# CELE_Y39G10AR.11 TPR_MLP1_2 domain-containing protein in Caenorhabditis elegans [Q95XR6]

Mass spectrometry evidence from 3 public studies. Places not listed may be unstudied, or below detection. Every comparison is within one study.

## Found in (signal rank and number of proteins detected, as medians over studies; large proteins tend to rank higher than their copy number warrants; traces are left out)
whole organism | no. 2100 of 4500 (1 study)

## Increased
ufd-3 mutant vs wild type [whole Caenorhabditis elegans worms]: 2.6x (n=3)

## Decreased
cisplatin (300 ug/ml, 6 h) vs untreated [1-day-old adult Caenorhabditis elegans wild-type worms]: 1.4x (n=4)